## Plasma lipids of melanoma-bearing C57BL/6 mice given the SCD inhibitor CAY10566 on a low-oleic-acid diet

Mice carrying subcutaneous B16F10 melanomas were fed a low-oleic-acid diet and given either the stearoyl-CoA desaturase (SCD) inhibitor CAY10566 or vehicle by oral gavage for two weeks, after which plasma lipids were profiled by positive-mode LC-MS. SCD inserts a double bond into palmitoyl- and stearoyl-CoA to make palmitoleate (16:1) and oleate (18:1). Blocking it is expected to shift lipids away from monounsaturated and toward saturated acyl chains.

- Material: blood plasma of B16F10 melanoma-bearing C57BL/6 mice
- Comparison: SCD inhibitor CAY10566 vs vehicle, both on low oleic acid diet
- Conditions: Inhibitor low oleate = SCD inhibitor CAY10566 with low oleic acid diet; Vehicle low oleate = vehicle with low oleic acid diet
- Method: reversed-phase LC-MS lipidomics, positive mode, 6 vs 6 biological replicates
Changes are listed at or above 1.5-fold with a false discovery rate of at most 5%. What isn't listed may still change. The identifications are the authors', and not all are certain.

Of 398 compounds tested, 33 were higher and 41 lower in “Inhibitor low oleate” than in “Vehicle low oleate”.

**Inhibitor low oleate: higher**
metabolite	factor	consistent replicates
Cer 18:1;O2/18:0	6×	6/6
SM 36:1;O2	5.8×	6/6
HexCer 18:1;O2/18:0	3.9×	6/6
TG 18:2_22:5_22:5	3.9×	6/6
DG 18:0_22:6	3.3×	6/6
TG 18:0_18:0_22:6	3.1×	6/6
SM 36:2;O2	3.1×	6/6
LPC O-18:0	3.1×	6/6
MG 22:6	3.1×	6/6
PC O-40:6	3×	6/6
PC O-36:4	2.8×	6/6
SM 38:1;O2	2.6×	6/6
CAR 16:0	2.4×	6/6
DG 16:0_18:0	2.2×	6/6
PC O-38:6	2.1×	6/6
PC O-40:4	2.1×	6/6
PC 40:5	2×	6/6
PC O-34:0	2×	6/6
PC O-38:7	2×	6/6
DG 18:0_18:0	2×	6/6
PC O-34:2	1.9×	6/6
PC O-36:2	1.9×	6/6
PE 16:0_20:4	1.9×	6/6
DG 16:0_22:6	1.8×	6/6
PC 33:4	1.8×	6/6
PC O-34:3	1.7×	6/6
SM 40:1;O2	1.7×	6/6
PC O-32:1	1.7×	6/6
PC P-20:6_17:1	1.7×	6/6
LPC O-20:0	1.7×	6/6
HexCer 18:1;O2/22:0	1.6×	6/6
PE 16:0_18:2	1.6×	6/6
PE O-18:1_22:5	1.5×	6/6

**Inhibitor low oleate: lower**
compound	factor	consistent replicates
PC 41:6	14×	5/5
LPC 16:1	6.9×	6/6
PC 39:7	6.4×	6/6
LPC 18:4	5.1×	6/6
LPC 20:1	5.1×	6/6
PC 42:7	4.7×	6/6
PC 32:1	4.5×	6/6
PC 30:1	4.4×	6/6
LPC 17:1	3.7×	6/6
SM 41:3;O2	3.7×	6/6
CE 18:1	3.4×	5/5
LPC 19:0	3.4×	6/6
PC 39:4	3.3×	6/6
PC 37:1	3.3×	6/6
TG 16:0_18:1_18:2	3.1×	6/6
PE 36:1	3×	6/6
LPC 24:1	3×	6/6
PC 35:3	3×	6/6
Cer 18:1;O2/24:1	2.9×	6/6
SM 43:2;O2	2.8×	6/6
SM 42:2;O2	2.7×	6/6
HexCer 18:1;O2/24:1	2.6×	6/6
PC 40:7	2.5×	6/6
PC 38:1	2.3×	6/6
PC 35:1	2.3×	6/6
LPC 18:1	2.3×	6/6
SM 41:2;O2	2.2×	6/6
LPC 15:1	2.2×	6/6
PC 33:1	2.2×	6/6
PC 36:6	2.1×	6/6
LPC 19:1	2.1×	6/6
LPC P-18:0	1.9×	6/6
LPE 18:1	1.9×	6/6
SM 42:3;O2	1.9×	6/6
PI 38:5	1.9×	6/6
LPC 22:1	1.8×	6/6
LPC 15:0	1.8×	6/6
PC O-34:1	1.7×	6/6
TG 14:0_16:0_18:0	1.6×	6/6
PC 34:3	1.6×	6/6
PC 38:2	1.5×	6/6

Several species with monounsaturated chains fall with the inhibitor, including LPC 16:1, LPC 18:1, cholesteryl oleate (CE 18:1) and the 24:1 ceramide and hexosylceramide. Several species with saturated acyl chains rise, including the 18:0 ceramide and hexosylceramide, SM 36:1;O2 and DG 16:0_18:0. Lipid names come from automated annotation, and many odd-chain or unusual combinations are tentative.